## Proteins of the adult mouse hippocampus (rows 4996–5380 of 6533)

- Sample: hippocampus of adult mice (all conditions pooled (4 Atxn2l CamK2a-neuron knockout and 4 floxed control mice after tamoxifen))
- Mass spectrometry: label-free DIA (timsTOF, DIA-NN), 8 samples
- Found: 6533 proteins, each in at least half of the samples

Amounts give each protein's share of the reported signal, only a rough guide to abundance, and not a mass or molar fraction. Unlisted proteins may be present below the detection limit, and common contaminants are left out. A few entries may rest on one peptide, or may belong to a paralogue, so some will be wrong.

Gene	Description	Matched species	Share (ppm)	Seen in
TRIM24			8.7	8/8
FYCO1			8.7	7/8
CIBAR1			8.7	8/8
ALG11			8.7	6/8
KCNJ11			8.7	5/8
SPATS2			8.7	8/8
SOWAHC			8.7	8/8
ARFRP1			8.7	7/8
RAB28			8.7	8/8
RTN4R			8.7	8/8
ZC3H12B			8.7	8/8
ECHDC1			8.7	4/8
MRGPRF			8.7	8/8
PRRT1			8.6	6/8
CDK13			8.6	8/8
KCTD13			8.6	8/8
POFUT2			8.6	8/8
DHX57			8.6	8/8
FRZB			8.6	8/8
CABLES2			8.6	5/8
SLC2A13			8.6	8/8
NFIC			8.6	6/8
OTUB2			8.6	8/8
GOLGA7B			8.6	7/8
C9orf78			8.6	8/8
EXOSC8			8.6	8/8
IWS1			8.6	8/8
TXNDC15			8.6	8/8
SSX2IP			8.6	7/8
ZNF281			8.6	8/8
IGKV4-1			8.6	8/8
WDR35			8.6	8/8
TGFBI			8.6	7/8
LRRN2			8.6	8/8
PTP4A2			8.6	8/8
ADGRG1			8.6	8/8
STAT5B			8.5	8/8
S100a11	Protein S100	Phodopus roborovskii	8.5	8/8
RAVER1			8.5	8/8
CHRM3			8.5	8/8
PHC2			8.5	8/8
UBAP1			8.5	8/8
CCNYL1			8.5	8/8
SLC6A11			8.5	7/8
PCYT1A			8.5	8/8
MCFD2			8.5	7/8
C12orf29			8.5	7/8
TBL3			8.4	8/8
RELN			8.4	8/8
GRID2			8.4	7/8
PHAX			8.4	8/8
SAMHD1			8.4	8/8
TAF6			8.4	8/8
ERAP1			8.4	8/8
MAPKAPK5			8.4	4/8
RPIA			8.4	8/8
POGLUT3			8.4	8/8
COMTD1			8.4	6/8
XPOT			8.4	8/8
ACVR1			8.4	6/8
TNKS			8.4	8/8
SNRPA			8.3	8/8
BACE1			8.3	8/8
PHF20L1			8.3	8/8
CUL9			8.3	7/8
NOP14			8.3	8/8
RABEP2			8.3	8/8
LRCH1			8.3	8/8
DESI2			8.3	8/8
AQR			8.3	8/8
CBFB			8.3	8/8
ORAI2			8.3	8/8
SYF2			8.3	8/8
CPSF1			8.3	8/8
SSR3			8.3	8/8
BYSL			8.3	8/8
GRIK4			8.3	8/8
FSTL5			8.3	7/8
LIPE			8.3	8/8
IGFBP4			8.2	4/8
LSS			8.2	7/8
KLF13			8.2	8/8
NEURL1B			8.2	7/8
NXPH3			8.2	8/8
TULP4			8.2	8/8
SLITRK2			8.2	8/8
MED16			8.2	8/8
APC2			8.2	8/8
PPT2			8.2	5/8
PHIP			8.2	8/8
ADAL			8.2	6/8
MROH1			8.2	8/8
GRWD1			8.2	8/8
RPA3			8.1	6/8
C1orf122	Chromosome 1 open reading frame 122	Balaenoptera musculus	8.1	7/8
DDX3Y			8.1	6/8
CACUL1			8.1	8/8
EPHA5			8.1	8/8
RIMS4			8.1	8/8
DMAC2L			8.1	8/8
DIXDC1			8.1	8/8
FBXL2			8.1	7/8
NAT10			8.1	8/8
DAP3			8.1	4/8
MBD3			8.1	8/8
CXXC1			8.1	8/8
CCSER2			8.1	7/8
BOK			8.1	8/8
AOX1			8.1	7/8
EFHD1			8.1	8/8
BRD8			8	8/8
MTSS1			8	8/8
PRAG1			8	8/8
XPNPEP3			8	8/8
DNAJC9			8	8/8
SLC24A4			8	6/8
MRGBP			8	8/8
DUSP23			8	8/8
SLC17A8			8	7/8
CDH6			8	8/8
MTF1			8	6/8
NOS3			8	5/8
PARL			8	7/8
CDK5R1			8	8/8
LPCAT2			8	8/8
ITPR2			8	8/8
MPPED2			7.9	7/8
GFM2			7.9	7/8
RRAS			7.9	8/8
LRRC75A			7.9	8/8
SLC27A2			7.9	8/8
FNDC3A			7.9	7/8
SH2D3C			7.9	7/8
SERF2			7.9	6/8
CDC123			7.9	8/8
IPO8			7.9	8/8
FUT9			7.9	8/8
LRRC8B			7.9	8/8
VAV3			7.9	8/8
TTBK2			7.9	8/8
PABPC5			7.9	7/8
POGZ			7.9	8/8
TKFC			7.9	8/8
EIF1AX			7.9	7/8
TSPAN15			7.9	6/8
PTPDC1			7.9	7/8
FAM169A	Soluble lamin-associated protein of 75 kDa isoform X2	Neomonachus schauinslandi	7.9	8/8
SULF2			7.9	6/8
CPSF4			7.8	8/8
CASP3			7.8	8/8
TK2			7.8	8/8
PCNX3			7.8	8/8
SOX5			7.8	5/8
CLPTM1L			7.8	8/8
FBXW2			7.8	8/8
MSH2			7.8	8/8
CLIC6			7.8	7/8
INPP5B			7.8	8/8
NME3			7.8	8/8
FER			7.7	7/8
SLC30A1			7.7	8/8
GAS2L1			7.7	8/8
PKN2			7.7	8/8
IFT140			7.7	8/8
KCNC2			7.7	6/8
PTPRT			7.7	8/8
GTF3C1			7.7	8/8
CC2D1B			7.7	8/8
KIF1C			7.6	8/8
INTS7			7.6	8/8
ZFPL1			7.6	8/8
LMLN			7.6	7/8
DCUN1D4			7.6	8/8
MBNL1			7.6	8/8
LINGO2			7.6	8/8
NUDT12			7.6	5/8
USP20			7.6	5/8
SUDS3			7.6	8/8
NOB1			7.6	8/8
MTERF2			7.6	5/8
TTC26			7.6	5/8
ZHX3			7.6	7/8
SEMA4D			7.6	5/8
CCDC115	Vacuolar ATPase assembly protein VMA22	Rhinopithecus bieti	7.6	6/8
C1QBP			7.6	8/8
VKORC1L1			7.5	8/8
ATP2A3			7.5	4/8
FXYD7			7.5	7/8
HYCC1			7.5	8/8
TMEM62			7.5	8/8
TBC1D19			7.5	8/8
GOLT1B			7.5	6/8
RBM27			7.5	8/8
EXTL3			7.5	8/8
MIGA1			7.5	7/8
RAI14			7.5	7/8
WASHC3			7.5	8/8
OSBPL7			7.5	8/8
PARG			7.5	8/8
NLK			7.5	6/8
GOLGA4			7.4	8/8
SPG21			7.4	7/8
PTGES2			7.4	8/8
SLIT3			7.4	8/8
UBL3			7.4	8/8
MIF4GD			7.4	6/8
RNF220			7.4	6/8
LTN1			7.4	8/8
TUBG1			7.4	8/8
MATK			7.4	6/8
COL6A2			7.4	8/8
MCC			7.4	8/8
C1orf43			7.4	8/8
BRIX1			7.4	8/8
MYRIP			7.4	7/8
DCAF5			7.3	7/8
RECK			7.3	8/8
WNK3			7.3	8/8
CREBBP			7.3	8/8
ARHGAP25			7.3	8/8
USP54			7.3	8/8
EIF2A			7.3	8/8
GORAB			7.3	8/8
TMLHE			7.3	8/8
TBC1D9			7.3	7/8
EIF2B5			7.3	6/8
CAVIN3			7.3	6/8
LDB2			7.3	7/8
ATP9B			7.3	7/8
MPHOSPH10			7.3	8/8
CMTM4			7.3	4/8
BRD2			7.3	8/8
MKRN2			7.3	8/8
CEP41			7.3	8/8
POLR2K			7.3	7/8
RMDN2			7.3	8/8
COQ5			7.3	8/8
COG2			7.3	8/8
INTS9			7.3	8/8
SERPINI1			7.3	4/8
GTF2E2			7.2	8/8
ccdc136	Coiled-coil domain containing 136a	Sparus aurata	7.2	6/8
SATB1			7.2	8/8
CLASRP			7.2	6/8
MEGF10			7.2	8/8
NR3C1			7.2	7/8
SLC18A2			7.2	6/8
BMAL1			7.2	8/8
POFUT1			7.2	7/8
KCNH3			7.2	8/8
NEURL4			7.2	8/8
ARNT2			7.2	8/8
FOXJ3			7.1	8/8
MEN1			7.1	8/8
MPP7			7.1	5/8
FOXO3			7.1	6/8
TTC8			7.1	7/8
METTL14			7.1	8/8
JAK2			7.1	8/8
ATG9A			7.1	8/8
KCTD10			7.1	8/8
SPCS3			7.1	8/8
PSME4			7.1	8/8
DUSP28			7.1	5/8
NMNAT2			7.1	8/8
NHP2			7.1	5/8
DZANK1			7.1	6/8
SNX11			7.1	8/8
ZNF830			7.1	7/8
POLR2C			7.1	6/8
INTS6			7.1	8/8
FKBP10			7	8/8
GPC6			7	7/8
MIEN1			7	5/8
HDAC3			7	8/8
DOCK2			7	8/8
ADCY6			7	8/8
FCHSD2			7	8/8
DDX47			7	8/8
DNMT1			7	8/8
ETNPPL			7	5/8
PPP1R3G			7	8/8
GPR26			7	8/8
RPS6KA6			7	8/8
MAST4			7	8/8
DOCK5			7	8/8
DTYMK			7	8/8
UTP18			7	8/8
MMS19			7	8/8
RING1			6.9	8/8
UXS1			6.9	8/8
PPP1R37			6.9	8/8
CBLL1			6.9	8/8
KIRREL3			6.9	8/8
MORF4L1			6.9	8/8
GALNT2			6.9	8/8
RIC8B			6.9	7/8
PDE8A			6.9	7/8
UBE2Q2			6.9	8/8
C1orf50			6.9	8/8
INPP4B			6.9	8/8
SLC25A15			6.9	8/8
GRB10			6.9	8/8
TMEM266	Transmembrane protein 266	Anas platyrhynchos	6.9	6/8
DGKQ			6.9	7/8
DGCR8			6.9	8/8
CRACD			6.9	8/8
TMEM33			6.9	7/8
MANEAL			6.8	7/8
AXIN1			6.8	7/8
DCAF1			6.8	8/8
FAXC			6.8	8/8
SLC25A10			6.8	8/8
ARHGEF10			6.8	7/8
TTLL1			6.8	8/8
PHF10			6.8	8/8
PXK			6.8	8/8
ATP23			6.8	8/8
RPUSD4			6.8	8/8
SUN1			6.8	8/8
RGS8			6.8	7/8
EPS8L2			6.8	8/8
VSTM2A			6.8	8/8
LRTM2			6.8	8/8
MARCHF1			6.8	8/8
TGFBRAP1			6.8	8/8
CFAP300	Cilia- and flagella-associated protein 300	Monodelphis domestica	6.8	8/8
BMS1			6.8	8/8
ERO1B			6.7	8/8
ABCD2			6.7	8/8
GOLPH3L			6.7	8/8
ERCC4			6.7	7/8
PTDSS2			6.7	8/8
FOCAD			6.7	8/8
CCDC28B			6.7	8/8
NEK1			6.7	8/8
CTNNAL1			6.7	6/8
MARS2			6.7	8/8
TLE1			6.7	8/8
WDR17			6.7	6/8
ZFYVE27			6.7	8/8
STK10			6.7	7/8
PDE11A			6.7	8/8
CANT1			6.7	6/8
RXRB			6.7	8/8
ATP11A			6.7	7/8
MORC2			6.7	8/8
FABP4			6.7	5/8
TNFRSF21			6.7	8/8
PPWD1			6.7	8/8
SLC15A2			6.6	5/8
ANAPC13			6.6	8/8
DKK3			6.6	8/8
GRIK3			6.6	8/8
GIGYF1			6.6	4/8
FGD1			6.6	8/8
CELF6			6.6	8/8
HS6ST2			6.6	6/8
CLEC2L			6.6	4/8
THNSL2			6.6	6/8
YIPF3			6.6	7/8
FBXW11			6.6	6/8
INTS12			6.6	4/8
UBA52			6.6	6/8
JMJD6			6.6	8/8
SLC20A1			6.6	8/8
SMG8			6.6	8/8
C8orf34			6.6	8/8
SORBS3			6.5	8/8
SEC24D			6.5	8/8
HCN3			6.5	6/8
PHF2			6.5	7/8
CTU2			6.5	8/8
FHOD3			6.5	5/8
LRATD1			6.5	8/8
PDE1C			6.5	8/8
MRPS24			6.5	8/8
SLC38A1			6.5	5/8
GAB2			6.5	8/8
PFKFB3			6.5	8/8
MED17			6.5	8/8
SEMA4C			6.5	8/8
RBM15			6.5	8/8
LRRTM3			6.5	8/8
DYRK1B			6.5	7/8